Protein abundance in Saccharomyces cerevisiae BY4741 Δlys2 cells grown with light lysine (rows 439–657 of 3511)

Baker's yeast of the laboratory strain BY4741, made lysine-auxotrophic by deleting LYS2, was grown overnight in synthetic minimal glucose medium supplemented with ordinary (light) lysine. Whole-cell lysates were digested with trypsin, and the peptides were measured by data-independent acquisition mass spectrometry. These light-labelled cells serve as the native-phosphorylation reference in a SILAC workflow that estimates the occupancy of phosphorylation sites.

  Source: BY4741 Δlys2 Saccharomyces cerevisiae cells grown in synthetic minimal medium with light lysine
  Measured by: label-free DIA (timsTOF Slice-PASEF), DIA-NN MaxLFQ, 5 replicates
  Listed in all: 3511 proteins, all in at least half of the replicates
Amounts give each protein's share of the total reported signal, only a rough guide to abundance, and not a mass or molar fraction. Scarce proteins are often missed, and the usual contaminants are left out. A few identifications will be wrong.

{"gene_name": "HYR1", "accession": "P40581", "share (ppm)": 410}
{"gene_name": "VPS30", "accession": "Q02948", "share (ppm)": 410}
{"gene_name": "GCV1", "accession": "P48015", "share (ppm)": 400}
{"gene_name": "FRS2", "accession": "P15625", "share (ppm)": 400}
{"gene_name": "PRC1", "accession": "P00729", "share (ppm)": 400}
{"gene_name": "ATP3", "accession": "P38077", "share (ppm)": 400}
{"gene_name": "CYT1", "accession": "P07143", "share (ppm)": 400}
{"gene_name": "ERG9", "accession": "P29704", "share (ppm)": 400}
{"gene_name": "ISD11", "accession": "Q6Q560", "share (ppm)": 400}
{"gene_name": "HTS1", "accession": "P07263", "share (ppm)": 400}
{"gene_name": "SOD2", "accession": "P00447", "share (ppm)": 390}
{"gene_name": "COP1", "accession": "P53622", "share (ppm)": 390}
{"gene_name": "CAJ1", "accession": "P39101", "share (ppm)": 390}
{"gene_name": "ARC15", "accession": "P40518", "share (ppm)": 390}
{"gene_name": "ERV29", "accession": "P53337", "share (ppm)": 390}
{"gene_name": "SBP1", "accession": "P10080", "share (ppm)": 390}
{"gene_name": "SUI2", "accession": "P20459", "share (ppm)": 390}
{"gene_name": "CDC33", "accession": "P07260", "share (ppm)": 390}
{"gene_name": "MES1", "accession": "P00958", "share (ppm)": 390}
{"gene_name": "ASN2", "accession": "P49090", "share (ppm)": 390}
{"gene_name": "GFA1", "accession": "P14742", "share (ppm)": 390}
{"gene_name": "TOM22", "accession": "P49334", "share (ppm)": 380}
{"gene_name": "APA1", "accession": "P16550", "share (ppm)": 380}
{"gene_name": "ATP18", "accession": "P81450", "share (ppm)": 380}
{"gene_name": "SMT3", "accession": "Q12306", "share (ppm)": 380}
{"gene_name": "FRD1", "accession": "P32614", "share (ppm)": 380}
{"gene_name": "ARO3", "accession": "P14843", "share (ppm)": 380}
{"gene_name": "CRN1", "accession": "Q06440", "share (ppm)": 380}
{"gene_name": "CAF20", "accession": "P12962", "share (ppm)": 380}
{"gene_name": "SNC2", "accession": "P33328", "share (ppm)": 380}
{"gene_name": "RPT6", "accession": "Q01939", "share (ppm)": 380}
{"gene_name": "ARG8", "accession": "P18544", "share (ppm)": 370}
{"gene_name": "ILV1", "accession": "P00927", "share (ppm)": 370}
{"gene_name": "SEC24", "accession": "P40482", "share (ppm)": 370}
{"gene_name": "DUR1,2", "accession": "P32528", "share (ppm)": 370}
{"gene_name": "URA5", "accession": "P13298", "share (ppm)": 370}
{"gene_name": "TIM11", "accession": "P81449", "share (ppm)": 370}
{"gene_name": "SKP1", "accession": "P52286", "share (ppm)": 370}
{"gene_name": "UBC4", "accession": "P15731", "share (ppm)": 370}
{"gene_name": "RAV1", "accession": "P47104", "share (ppm)": 370}
{"gene_name": "RPL36B", "accession": "O14455", "share (ppm)": 370}
{"gene_name": "WRS1", "accession": "Q12109", "share (ppm)": 360}
{"gene_name": "GGC1", "accession": "P38988", "share (ppm)": 360}
{"gene_name": "MLC1", "accession": "P53141", "share (ppm)": 360}
{"gene_name": "YPT31", "accession": "P38555", "share (ppm)": 360}
{"gene_name": "RIB3", "accession": "Q99258", "share (ppm)": 360}
{"gene_name": "LYS9", "accession": "P38999", "share (ppm)": 360}
{"gene_name": "HPT1", "accession": "Q04178", "share (ppm)": 360}
{"gene_name": "GRX2", "accession": "P17695", "share (ppm)": 360}
{"gene_name": "DBP5", "accession": "P20449", "share (ppm)": 360}
{"gene_name": "GSY2", "accession": "P27472", "share (ppm)": 360}
{"gene_name": "YHR112C", "accession": "P38716", "share (ppm)": 360}
{"gene_name": "ARC18", "accession": "Q05933", "share (ppm)": 360}
{"gene_name": "HIS5", "accession": "P07172", "share (ppm)": 360}
{"gene_name": "RIM1", "accession": "P32445", "share (ppm)": 360}
{"gene_name": "CHS5", "accession": "Q12114", "share (ppm)": 350}
{"gene_name": "PUB1", "accession": "P32588", "share (ppm)": 350}
{"gene_name": "ITR1", "accession": "P30605", "share (ppm)": 350}
{"gene_name": "MAE1", "accession": "P36013", "share (ppm)": 350}
{"gene_name": "PRD1", "accession": "P25375", "share (ppm)": 350}
{"gene_name": "NCP1", "accession": "P16603", "share (ppm)": 350}
{"gene_name": "LYS1", "accession": "P38998", "share (ppm)": 350}
{"gene_name": "TPS2", "accession": "P31688", "share (ppm)": 350}
{"gene_name": "NIF3", "accession": "P53081", "share (ppm)": 350}
{"gene_name": "ARO4", "accession": "P32449", "share (ppm)": 350}
{"gene_name": "COQ5", "accession": "P49017", "share (ppm)": 350}
{"gene_name": "APE2", "accession": "P32454", "share (ppm)": 340}
{"gene_name": "ADH6", "accession": "Q04894", "share (ppm)": 340}
{"gene_name": "STE24", "accession": "P47154", "share (ppm)": 340}
{"gene_name": "GCN1", "accession": "P33892", "share (ppm)": 340}
{"gene_name": "CIS3", "accession": "P47001", "share (ppm)": 340}
{"gene_name": "RNA1", "accession": "P11745", "share (ppm)": 340}
{"gene_name": "RPN6", "accession": "Q12377", "share (ppm)": 340}
{"gene_name": "RPL4B", "accession": "P49626", "share (ppm)": 330}
{"gene_name": "TPS1", "accession": "Q00764", "share (ppm)": 330}
{"gene_name": "RPN13", "accession": "O13563", "share (ppm)": 330}
{"gene_name": "ACS2", "accession": "P52910", "share (ppm)": 330}
{"gene_name": "CPR5", "accession": "P35176", "share (ppm)": 330}
{"gene_name": "TUF1", "accession": "P02992", "share (ppm)": 330}
{"gene_name": "MNN1", "accession": "P39106", "share (ppm)": 330}
{"gene_name": "SUI3", "accession": "P09064", "share (ppm)": 330}
{"gene_name": "ALD3", "accession": "P54114", "share (ppm)": 330}
{"gene_name": "PUP3", "accession": "P25451", "share (ppm)": 330}
{"gene_name": "HAM1", "accession": "P47119", "share (ppm)": 330}
{"gene_name": "PUT2", "accession": "P07275", "share (ppm)": 330}
{"gene_name": "CAN1", "accession": "P04817", "share (ppm)": 330}
{"gene_name": "FAA1", "accession": "P30624", "share (ppm)": 330}
{"gene_name": "GOR1", "accession": "P53839", "share (ppm)": 330}
{"gene_name": "LSM1", "accession": "P47017", "share (ppm)": 320}
{"gene_name": "ARP3", "accession": "P47117", "share (ppm)": 320}
{"gene_name": "ARP2", "accession": "P32381", "share (ppm)": 320}
{"gene_name": "IMD4", "accession": "P50094", "share (ppm)": 320}
{"gene_name": "YMR099C", "accession": "Q03161", "share (ppm)": 320}
{"gene_name": "SEC26", "accession": "P41810", "share (ppm)": 320}
{"gene_name": "FUR1", "accession": "P18562", "share (ppm)": 320}
{"gene_name": "RPL26B", "accession": "P53221", "share (ppm)": 320}
{"gene_name": "HIS7", "accession": "P33734", "share (ppm)": 320}
{"gene_name": "GPD2", "accession": "P41911", "share (ppm)": 320}
{"gene_name": "OAC1", "accession": "P32332", "share (ppm)": 310}
{"gene_name": "FSF1", "accession": "Q12029", "share (ppm)": 310}
{"gene_name": "SAC1", "accession": "P32368", "share (ppm)": 310}
{"gene_name": "EDE1", "accession": "P34216", "share (ppm)": 310}
{"gene_name": "PRE5", "accession": "P40302", "share (ppm)": 310}
{"gene_name": "SRP1", "accession": "Q02821", "share (ppm)": 310}
{"gene_name": "FUM1", "accession": "P08417", "share (ppm)": 310}
{"gene_name": "PRE6", "accession": "P40303", "share (ppm)": 310}
{"gene_name": "GDA1", "accession": "P32621", "share (ppm)": 300}
{"gene_name": "SRP14", "accession": "P38985", "share (ppm)": 300}
{"gene_name": "RNQ1", "accession": "P25367", "share (ppm)": 300}
{"gene_name": "ERG6", "accession": "P25087", "share (ppm)": 300}
{"gene_name": "RPG1", "accession": "P38249", "share (ppm)": 300}
{"gene_name": "ASP1", "accession": "P38986", "share (ppm)": 300}
{"gene_name": "YGR130C", "accession": "P53278", "share (ppm)": 300}
{"gene_name": "ZRC1", "accession": "P20107", "share (ppm)": 300}
{"gene_name": "SEC17", "accession": "P32602", "share (ppm)": 300}
{"gene_name": "TIF3", "accession": "P34167", "share (ppm)": 300}
{"gene_name": "TRP2", "accession": "P00899", "share (ppm)": 290}
{"gene_name": "CCT3", "accession": "P39077", "share (ppm)": 290}
{"gene_name": "MDH3", "accession": "P32419", "share (ppm)": 290}
{"gene_name": "SCD6", "accession": "P45978", "share (ppm)": 290}
{"gene_name": "ARC19", "accession": "P33204", "share (ppm)": 290}
{"gene_name": "RVB2", "accession": "Q12464", "share (ppm)": 290}
{"gene_name": "AIM45", "accession": "Q12480", "share (ppm)": 290}
{"gene_name": "CAP2", "accession": "P13517", "share (ppm)": 290}
{"gene_name": "CAR2", "accession": "P07991", "share (ppm)": 290}
{"gene_name": "EMP47", "accession": "P43555", "share (ppm)": 290}
{"gene_name": "HXT3", "accession": "P32466", "share (ppm)": 290}
{"gene_name": "SEC18", "accession": "P18759", "share (ppm)": 290}
{"gene_name": "MTD1", "accession": "Q02046", "share (ppm)": 290}
{"gene_name": "YPT7", "accession": "P32939", "share (ppm)": 280}
{"gene_name": "CDC37", "accession": "P06101", "share (ppm)": 280}
{"gene_name": "DDR48", "accession": "P18899", "share (ppm)": 280}
{"gene_name": "TIM23", "accession": "P32897", "share (ppm)": 280}
{"gene_name": "MDY2", "accession": "Q12285", "share (ppm)": 280}
{"gene_name": "ARG3", "accession": "P05150", "share (ppm)": 280}
{"gene_name": "YKT6", "accession": "P36015", "share (ppm)": 280}
{"gene_name": "ARC35", "accession": "P53731", "share (ppm)": 280}
{"gene_name": "COX6", "accession": "P00427", "share (ppm)": 280}
{"gene_name": "CDC3", "accession": "P32457", "share (ppm)": 280}
{"gene_name": "CBF5", "accession": "P33322", "share (ppm)": 280}
{"gene_name": "HFD1", "accession": "Q04458", "share (ppm)": 270}
{"gene_name": "TUP1", "accession": "P16649", "share (ppm)": 270}
{"gene_name": "PET10", "accession": "P36139", "share (ppm)": 270}
{"gene_name": "PRE10", "accession": "P21242", "share (ppm)": 270}
{"gene_name": "NIP1", "accession": "P32497", "share (ppm)": 270}
{"gene_name": "CCT7", "accession": "P42943", "share (ppm)": 270}
{"gene_name": "RPN2", "accession": "P32565", "share (ppm)": 270}
{"gene_name": "YDL086W", "accession": "Q07505", "share (ppm)": 270}
{"gene_name": "SVF1", "accession": "Q05515", "share (ppm)": 270}
{"gene_name": "MNN10", "accession": "P50108", "share (ppm)": 270}
{"gene_name": "COX13", "accession": "P32799", "share (ppm)": 270}
{"gene_name": "RPT4", "accession": "P53549", "share (ppm)": 260}
{"gene_name": "CAP1", "accession": "P28495", "share (ppm)": 260}
{"gene_name": "SHP1", "accession": "P34223", "share (ppm)": 260}
{"gene_name": "PAN1", "accession": "P32521", "share (ppm)": 260}
{"gene_name": "YNL247W", "accession": "P53852", "share (ppm)": 260}
{"gene_name": "CRP1", "accession": "P38845", "share (ppm)": 260}
{"gene_name": "HAS1", "accession": "Q03532", "share (ppm)": 260}
{"gene_name": "SSD1", "accession": "P24276", "share (ppm)": 260}
{"gene_name": "NAT1", "accession": "P12945", "share (ppm)": 260}
{"gene_name": "SKI3", "accession": "P17883", "share (ppm)": 260}
{"gene_name": "ABP140", "accession": "Q08641", "share (ppm)": 260}
{"gene_name": "RAS2", "accession": "P01120", "share (ppm)": 260}
{"gene_name": "YLR257W", "accession": "Q06146", "share (ppm)": 260}
{"gene_name": "MET13", "accession": "P53128", "share (ppm)": 260}
{"gene_name": "PAM17", "accession": "P36147", "share (ppm)": 260}
{"gene_name": "YAP1801", "accession": "P38856", "share (ppm)": 260}
{"gene_name": "ERG2", "accession": "P32352", "share (ppm)": 260}
{"gene_name": "TMA17", "accession": "Q12513", "share (ppm)": 260}
{"gene_name": "ATP4", "accession": "P05626", "share (ppm)": 260}
{"gene_name": "LAP3", "accession": "Q01532", "share (ppm)": 260}
{"gene_name": "ATP7", "accession": "P30902", "share (ppm)": 260}
{"gene_name": "RPL14B", "accession": "P38754", "share (ppm)": 260}
{"gene_name": "ODC2", "accession": "Q99297", "share (ppm)": 260}
{"gene_name": "SPF1", "accession": "P39986", "share (ppm)": 260}
{"gene_name": "RPN1", "accession": "P38764", "share (ppm)": 260}
{"gene_name": "RPC19", "accession": "P28000", "share (ppm)": 260}
{"gene_name": "RPB2", "accession": "P08518", "share (ppm)": 260}
{"gene_name": "GRX3", "accession": "Q03835", "share (ppm)": 250}
{"gene_name": "YKE2", "accession": "P52553", "share (ppm)": 250}
{"gene_name": "MNP1", "accession": "P53163", "share (ppm)": 250}
{"gene_name": "EFM5", "accession": "P53200", "share (ppm)": 250}
{"gene_name": "RTC3", "accession": "P38804", "share (ppm)": 250}
{"gene_name": "YPR148C", "accession": "Q06523", "share (ppm)": 250}
{"gene_name": "PRE9", "accession": "P23638", "share (ppm)": 250}
{"gene_name": "RRP5", "accession": "Q05022", "share (ppm)": 250}
{"gene_name": "GBP2", "accession": "P25555", "share (ppm)": 250}
{"gene_name": "MCK1", "accession": "P21965", "share (ppm)": 250}
{"gene_name": "EMG1", "accession": "Q06287", "share (ppm)": 250}
{"gene_name": "CBR1", "accession": "P38626", "share (ppm)": 250}
{"gene_name": "RPS0A/RPS0B", "accession": "P32905", "share (ppm)": 250}
{"gene_name": "NSR1", "accession": "P27476", "share (ppm)": 250}
{"gene_name": "PHO8", "accession": "P11491", "share (ppm)": 250}
{"gene_name": "SSO2", "accession": "P39926", "share (ppm)": 240}
{"gene_name": "RVS161", "accession": "P25343", "share (ppm)": 240}
{"gene_name": "CYC1", "accession": "P00044", "share (ppm)": 240}
{"gene_name": "NPT1", "accession": "P39683", "share (ppm)": 240}
{"gene_name": "CRM1", "accession": "P30822", "share (ppm)": 240}
{"gene_name": "RCN2", "accession": "Q12044", "share (ppm)": 240}
{"gene_name": "PWP1", "accession": "P21304", "share (ppm)": 240}
{"gene_name": "SCL1", "accession": "P21243", "share (ppm)": 240}
{"gene_name": "SCW4", "accession": "P53334", "share (ppm)": 240}
{"gene_name": "DBP2", "accession": "P24783", "share (ppm)": 240}
{"gene_name": "XRN1", "accession": "P22147", "share (ppm)": 240}
{"gene_name": "MAP1", "accession": "Q01662", "share (ppm)": 240}
{"gene_name": "RAD23", "accession": "P32628", "share (ppm)": 240}
{"gene_name": "MET22", "accession": "P32179", "share (ppm)": 240}
{"gene_name": "MAM33", "accession": "P40513", "share (ppm)": 240}
{"gene_name": "LIA1", "accession": "P47120", "share (ppm)": 240}
{"gene_name": "FPR2", "accession": "P32472", "share (ppm)": 240}
{"gene_name": "URA6", "accession": "P15700", "share (ppm)": 240}
{"gene_name": "KAP104", "accession": "P38217", "share (ppm)": 230}
{"gene_name": "QCR7", "accession": "P00128", "share (ppm)": 230}
{"gene_name": "YPQ1", "accession": "Q12010", "share (ppm)": 230}
{"gene_name": "VMA8", "accession": "P32610", "share (ppm)": 230}
{"gene_name": "YOP1", "accession": "Q12402", "share (ppm)": 230}
{"gene_name": "PHB2", "accession": "P50085", "share (ppm)": 230}
{"gene_name": "EUG1", "accession": "P32474", "share (ppm)": 230}
{"gene_name": "KGD1", "accession": "P20967", "share (ppm)": 230}